# LDBPK_061100 – Fe2OG dioxygenase domain-containing protein in Leishmania donovani [E9B8X0]

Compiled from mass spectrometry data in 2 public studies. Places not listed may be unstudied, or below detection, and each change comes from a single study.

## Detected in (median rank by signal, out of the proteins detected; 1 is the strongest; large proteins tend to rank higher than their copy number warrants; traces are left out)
- cultured cells — no. 3700 of 5800 (2 studies, 3500 to 3900)

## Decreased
- 24 h putrescine starvation vs putrescine-supplemented 0 h [Leishmania donovani ornithine decarboxylase deletion (del-odc) promastigotes]: 1.3-fold (n=3)
- 48 h putrescine starvation vs putrescine-supplemented 0 h [Leishmania donovani ornithine decarboxylase deletion (del-odc) promastigotes]: 2-fold (n=3)